# ABF2 (ARS-binding factor 2, mitochondrial), Saccharomyces cerevisiae

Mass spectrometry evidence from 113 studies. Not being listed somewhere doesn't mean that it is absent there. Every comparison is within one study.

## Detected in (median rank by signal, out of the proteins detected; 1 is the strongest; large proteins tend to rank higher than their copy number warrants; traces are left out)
colonies — rank 340 of 2500 (1 study)
meiotic cells — rank 360 of 2600 (1 study)
cultured cells — rank 400 of 2800 (89 studies, middle half 280 to 520)
yeast bread (Triticum aestivum with Saccharomyces cerevisiae) — rank 890 of 1400 (1 study)

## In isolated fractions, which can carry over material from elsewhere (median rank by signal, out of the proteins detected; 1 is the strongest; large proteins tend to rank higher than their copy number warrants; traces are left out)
cultured cells, chromatin — rank 73 of 4300 (2 studies, 39 to 110)
cultured cells, nucleus — rank 68 of 3400 (2 studies, 61 to 75)
cultured cells, 3,000 g pellet — rank 130 of 3900 (1 study)
cultured cells, mitochondria — rank 120 of 2600 (7 studies, 31 to 180)
cultured cells, 1,000 g pellet — rank 180 of 3900 (1 study)
cultured cells, vacuoles — rank 180 of 2000 (2 studies, 71 to 290)
cultured cells, 6,000 g pellet — rank 440 of 4000 (1 study)
cultured cells, soluble fraction — rank 490 of 2700 (1 study)
cultured cells, crude membranes — rank 770 of 3500 (1 study)

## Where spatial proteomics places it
mitochondrion — yeast cells

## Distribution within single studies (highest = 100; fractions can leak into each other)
fractions of cultured cells: whole 100, crude membranes 34, carbonate-washed membranes 8, ER membranes, Rtn1 immunoisolation 4
fractions of cultured cells: 100 kDa filter retentate 100, 30 kDa filter retentate 33, 50 kDa filter retentate 27

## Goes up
tunicamycin (4 h) vs untreated, in wild-type Saccharomyces cerevisiae cells grown in SCD medium: 1.9x (n=4)
NatB catalytic subunit (naa20) knockout vs wild type, both in synthetic complete medium at 30 °C, in BY4741 yeast cells: 1.6x (n=4)
10 h vs 0 h in sporulation medium, in diploid SK1 budding yeast cells: 2.1x (n=3)
2 ug/ml tunicamycin (3 h) vs untreated, in whole-cell homogenate of Saccharomyces cerevisiae (strain SSY122) cells grown in SCD medium: 2.1x (n=3)

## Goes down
ups1Δ vs wild type, in Saccharomyces cerevisiae cells grown in synthetic complete glucose medium: 1.5x (n=4)
Zeocin vs untreated, in wild-type cells, in chromatin fraction of alpha-factor G1-arrested Saccharomyces cerevisiae cells: 3.3x (n=3)
2 h recovery vs YPE growth, wild type, in Saccharomyces cerevisiae cells: 1.5x (n=3)
ndt80 deletion vs wild type, both at 10 h in sporulation medium, in diploid SK1 budding yeast cells: 1.6x (n=3)

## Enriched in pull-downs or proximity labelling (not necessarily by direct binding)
telomeric DNA bait vs control DNA bait pull-down, in pull-downs with DNA baits from soluble protein extracts of wild-type Saccharomyces cerevisiae cells: 2.6x (n=4)
telomeric DNA bait vs control DNA bait pull-down, in pull-downs with DNA baits from soluble protein extracts of telomerase-negative (tlc1) Saccharomyces cerevisiae cells at senescence: 8.6x (n=4)
telomeric DNA bait vs control DNA bait pull-down, both with RNase H and RNase A, in pull-downs with DNA baits from soluble protein extracts of telomerase-negative (tlc1) Saccharomyces cerevisiae cells at senescence, incubated with RNase H and RNase A: 5.9x (n=3)
eGFP-Atg8 pull-down (wild-type Ede1) vs untagged control, in anti-GFP pull-downs from rapamycin-treated Saccharomyces cerevisiae cells: 2.2x (n=4)
eGFP-Atg8 pull-down (Ede1 AIM mutant) vs untagged control, in anti-GFP pull-downs from rapamycin-treated Saccharomyces cerevisiae cells: 4x (n=4)
Lsm1-TAP pull-down vs total extract, in TAP-tag purifications from Saccharomyces cerevisiae cells vs total protein extract of Saccharomyces cerevisiae cells: 3.7x (n=3)
Prp43-TAP pull-down vs untagged control pull-down, in TAP pull-downs from Saccharomyces cerevisiae BY4741 cells grown in YPD: quantified only in Prp43-TAP (n=4)
intermembrane space APEX vs no APEX, wild type, in streptavidin pull-downs of biotinylated proteins from isolated mitochondria of Saccharomyces cerevisiae: quantified only in WT IMS-APEX (n=4)

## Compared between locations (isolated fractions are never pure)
Elo3-isolated ER membranes vs whole cell lysate, in Saccharomyces cerevisiae cells expressing Elo3 bait grown in SCD complete medium: 26x lower (n=3)
Rtn1-isolated ER membranes vs whole cell lysate, in Saccharomyces cerevisiae cells expressing Rtn1 bait grown in SCD complete medium: 11x lower (n=3)

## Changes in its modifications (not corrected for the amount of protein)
S132 phosphorylation (Q02486): nitrogen starvation vs exponential growth, wild type, in Saccharomyces cerevisiae wild-type cells grown in synthetic dextrose complete medium: 2.4x lower (n=6)